**alpha-Tocopherylquinone**

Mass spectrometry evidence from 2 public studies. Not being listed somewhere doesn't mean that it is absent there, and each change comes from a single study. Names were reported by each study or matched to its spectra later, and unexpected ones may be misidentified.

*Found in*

feces (Homo sapiens) | 1 study
blood plasma (Homo sapiens) | 1 study
feces (microbial community with Homo sapiens) | 1 study